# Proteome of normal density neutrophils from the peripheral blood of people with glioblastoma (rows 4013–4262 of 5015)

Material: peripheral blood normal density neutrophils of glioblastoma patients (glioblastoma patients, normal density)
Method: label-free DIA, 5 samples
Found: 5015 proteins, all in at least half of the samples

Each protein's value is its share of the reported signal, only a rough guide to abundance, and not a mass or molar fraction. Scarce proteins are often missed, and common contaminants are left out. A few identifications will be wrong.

rank	symbol	accession	share (ppm)
4013	STX8	Q9UNK0	3.4
4014	BCKDHA	P12694	3.4
4015	CWC22	Q9HCG8	3.4
4016	MSL3	Q8N5Y2	3.4
4017	HDAC7	Q8WUI4	3.4
4018	SNX9	Q9Y5X1	3.4
4019	C1RL	Q9NZP8	3.4
4020	SGF29	Q96ES7	3.4
4021	ATP8B3	O60423	3.4
4022	RIMOC1	A6NDU8	3.4
4023	SHFL	Q9NUL5	3.4
4024	MBD4	O95243	3.4
4025	ELP2	Q6IA86	3.4
4026	CELF1	Q92879	3.4
4027	LPP	Q93052	3.4
4028	MICOS13	Q5XKP0	3.4
4029	NAIP	Q13075	3.4
4030	TMPPE	Q6ZT21	3.4
4031	MARCKSL1	P49006	3.4
4032	DNAJC1	Q96KC8	3.4
4033	MGAT2	Q10469	3.4
4034	ANAPC4	Q9UJX5	3.4
4035	REXO2	Q9Y3B8	3.4
4036	ERLEC1	Q96DZ1	3.4
4037	INPP5B	P32019	3.4
4038	ADAM9	Q13443	3.3
4039	STEAP3	Q658P3	3.3
4040	FOXK1	P85037	3.3
4041	INTS8	Q75QN2	3.3
4042	RNF113A	O15541	3.3
4043	LMBRD1	Q9NUN5	3.3
4044	AP4S1	Q9Y587	3.3
4045	ZCCHC8	Q6NZY4	3.3
4046	SURF1	Q15526	3.3
4047	NDUFC2	O95298	3.3
4048	BACH1	O14867	3.3
4049	ZNF185	O15231	3.3
4050	ANAPC1	Q9H1A4	3.3
4051	CARD9	Q9H257	3.3
4052	RINL	Q6ZS11	3.3
4053	DYNC1LI2	O43237	3.3
4054	CCDC186	Q7Z3E2	3.3
4055	COPS8	Q99627	3.3
4056	HSP90AA4P	Q58FG1	3.3
4057	MICALL1	Q8N3F8	3.3
4058	NUCKS1	Q9H1E3	3.3
4059	MYO1B	O43795	3.2
4060	RFX2	P48378	3.2
4061	POLE3	Q9NRF9	3.2
4062	CXXC1	Q9P0U4	3.2
4063	RNF126	Q9BV68	3.2
4064	COG5	Q9UP83	3.2
4065	MAVS	Q7Z434	3.2
4066	RAPGEF1	Q13905	3.2
4067	RHOB	P62745	3.2
4068	MKI67	P46013	3.2
4069	SOAT1	P35610	3.2
4070	TPD52	P55327	3.2
4071	CRK	P46108	3.2
4072	SIGMAR1	Q99720	3.2
4073	ZDHHC3	Q9NYG2	3.2
4074	FLI1	Q01543	3.2
4075	CYTH2	Q99418	3.2
4076	RABGAP1	Q9Y3P9	3.2
4077	COG3	Q96JB2	3.2
4078	PHF6	Q8IWS0	3.2
4079	SLC25A44	Q96H78	3.2
4080	AP4M1	O00189	3.2
4081	WDTC1	Q8N5D0	3.2
4082	LEO1	Q8WVC0	3.1
4083	SRSF11	Q05519	3.1
4084	OSTC	Q9NRP0	3.1
4085	TTC38	Q5R3I4	3.1
4086	SLC35B2	Q8TB61	3.1
4087	MVD	P53602	3.1
4088	NMD3	Q96D46	3.1
4089	DYNLL2	Q96FJ2	3.1
4090	INTS11	Q5TA45	3.1
4091	USF2	Q15853	3.1
4092	CEACAM21	Q3KPI0	3.1
4093	LIN7A	O14910	3.1
4094	RCE1	Q9Y256	3.1
4095	CDC23	Q9UJX2	3.1
4096	SIRPB2	Q5JXA9	3.1
4097	PHF3	Q92576	3.1
4098	COQ8A	Q8NI60	3.1
4099	RSBN1	Q5VWQ0	3.1
4100	DGAT2	Q96PD7	3.1
4101	IDS	P22304	3.1
4102	ARHGAP24	Q8N264	3.1
4103	TOMM34	Q15785	3.1
4104	CCDC124	Q96CT7	3.1
4105	GTF3C4	Q9UKN8	3.1
4106	KDM4B	O94953	3.1
4107	ZNF706	Q9Y5V0	3.1
4108	ZC3H14	Q6PJT7	3
4109	FBH1	Q8NFZ0	3
4110	TBC1D22B	Q9NU19	3
4111	FAHD1	Q6P587	3
4112	PKN2	Q16513	3
4113	BRMS1	Q9HCU9	3
4114	ITGB6	P18564	3
4115	KLHL22	Q53GT1	3
4116	TMF1	P82094	3
4117	UIMC1	Q96RL1	3
4118	HIRA	P54198	3
4119	UBE2L6	O14933	3
4120	DR1	Q01658	3
4121	SPTBN2	O15020	3
4122	CHD1	O14646	3
4123	ATG2B	Q96BY7	2.9
4124	CTDSP1	Q9GZU7	2.9
4125	ADCY7	P51828	2.9
4126	CNTNAP3	Q9BZ76	2.9
4127	IFIT5	Q13325	2.9
4128	PMPCA	Q10713	2.9
4129	CLN5	O75503	2.9
4130	KEAP1	Q14145	2.9
4131	RBMXL1	Q96E39	2.9
4132	NSMCE3	Q96MG7	2.9
4133	CFLAR	O15519	2.9
4134	CMTM6	Q9NX76	2.9
4135	ALG6	Q9Y672	2.9
4136	RRAS	P10301	2.9
4137	ABCD1	P33897	2.9
4138	INTS9	Q9NV88	2.9
4139	TMUB2	Q71RG4	2.9
4140	SARS2	Q9NP81	2.9
4141	PRG2	P13727	2.9
4142	TADA2B	Q86TJ2	2.9
4143	SIGLEC7	Q9Y286	2.9
4144	SLC11A1	P49279	2.9
4145	UFSP2	Q9NUQ7	2.9
4146	TTC39C	Q8N584	2.9
4147	FBXO3	Q9UK99	2.9
4148	HSD17B8	Q92506	2.9
4149	LAMTOR5	O43504	2.9
4150	APOD	P05090	2.9
4151	TPRG1L	Q5T0D9	2.9
4152	TINF2	Q9BSI4	2.8
4153	FGGY	Q96C11	2.8
4154	TMEM222	Q9H0R3	2.8
4155	CENPA	P49450	2.8
4156	CWC15	Q9P013	2.8
4157	SEC11C	Q9BY50	2.8
4158	GFOD1	Q9NXC2	2.8
4159	LGALS9	O00182	2.8
4160	APOA4	P06727	2.8
4161	COG1	Q8WTW3	2.8
4162	MNAT1	P51948	2.8
4163	PTAR1	Q7Z6K3	2.8
4164	PRKCH	P24723	2.8
4165	THOC5	Q13769	2.8
4166	PXMP2	Q9NR77	2.8
4167	EMC4	Q5J8M3	2.8
4168	XYLB	O75191	2.8
4169	XPC	Q01831	2.8
4170	PWWP4	A0A494C071	2.8
4171	BCAT1	P54687	2.8
4172	FYTTD1	Q96QD9	2.8
4173	ABHD13	Q7L211	2.8
4174	MSRB2	Q9Y3D2	2.8
4175	DNAJB14	Q8TBM8	2.8
4176	CPEB4	Q17RY0	2.8
4177	CHLSN	Q9BRJ6	2.8
4178	CXCL12	P48061	2.7
4179	PEX16	Q9Y5Y5	2.7
4180	CLPP	Q16740	2.7
4181	NCOA2	Q15596	2.7
4182	AP4B1	Q9Y6B7	2.7
4183	GTPBP2	Q9BX10	2.7
4184	HACD2	Q6Y1H2	2.7
4185	C16orf54	Q6UWD8	2.7
4186	KATNB1	Q9BVA0	2.7
4187	FIP1L1	Q6UN15	2.7
4188	SLC33A1	O00400	2.7
4189	IFI30	P13284	2.7
4190	RUNX1	Q01196	2.7
4191	MT-ND1	P03886	2.7
4192	ZDHHC2	Q9UIJ5	2.7
4193	SLAIN2	Q9P270	2.7
4194	SPECC1	Q5M775	2.7
4195	HSPBP1	Q9NZL4	2.7
4196	GLE1	Q53GS7	2.7
4197	GTPBP4	Q9BZE4	2.7
4198	DENND1C	Q8IV53	2.7
4199	RNASE6	Q93091	2.6
4200	SPATA13	Q96N96	2.6
4201	PTRHD1	Q6GMV3	2.6
4202	ZSWIM8	A7E2V4	2.6
4203	YTHDC2	Q9H6S0	2.6
4204	RALGPS2	Q86X27	2.6
4205	AHSG	P02765	2.6
4206	SAT2	Q96F10	2.6
4207	CLEC2B	Q92478	2.6
4208	STUB1	Q9UNE7	2.6
4209	AATK	Q6ZMQ8	2.6
4210	MRPL12	P52815	2.6
4211	CHURC1	Q8WUH1	2.6
4212	NR2C2AP	Q86WQ0	2.6
4213	RRP9	O43818	2.6
4214	CLPTM1L	Q96KA5	2.6
4215	ACTR3B	Q9P1U1	2.6
4216	STX17	P56962	2.6
4217	CSTF2	P33240	2.6
4218	CHMP2B	Q9UQN3	2.6
4219	FUNDC2	Q9BWH2	2.6
4220	ASF1A	Q9Y294	2.6
4221	DHRSX	Q8N5I4	2.6
4222	KDM5A	P29375	2.6
4223	IKBIP	Q70UQ0	2.6
4224	CEP192	Q8TEP8	2.6
4225	RWDD1	Q9H446	2.6
4226	SYF2	O95926	2.6
4227	HTRA3	P83110	2.6
4228	AP5S1	Q9NUS5	2.5
4229	ARID1B	Q8NFD5	2.5
4230	ARAP2	Q8WZ64	2.5
4231	GPR141	Q7Z602	2.5
4232	IPO8	O15397	2.5
4233	MT-CO3	P00414	2.5
4234	TMEM97	Q5BJF2	2.5
4235	CNPY4	Q8N129	2.5
4236	CISD1	Q9NZ45	2.5
4237	UNC119	Q13432	2.5
4238	DCTD	P32321	2.5
4239	DNAJB2	P25686	2.5
4240	AUH	Q13825	2.5
4241	TIMM50	Q3ZCQ8	2.5
4242	RABEP2	Q9H5N1	2.5
4243	AGPAT3	Q9NRZ7	2.5
4244	CLN6	Q9NWW5	2.5
4245	LDAH	Q9H6V9	2.5
4246	MFSD9	Q8NBP5	2.5
4247	NISCH	Q9Y2I1	2.5
4248	PILRA	Q9UKJ1	2.5
4249	ATG9A	Q7Z3C6	2.5
4250	SNX20	Q7Z614	2.5
4251	TEC	P42680	2.5
4252	TMED1	Q13445	2.5
4253	NFIC	P08651	2.5
4254	PTGES	O14684	2.5
4255	YEATS4	O95619	2.5
4256	NCBP2	P52298	2.4
4257	MTCH1	Q9NZJ7	2.4
4258	ARMC1	Q9NVT9	2.4
4259	IGFBP7	Q16270	2.4
4260	RPS6KB2	Q9UBS0	2.4
4261	AP5B1	Q2VPB7	2.4
4262	EXOSC4	Q9NPD3	2.4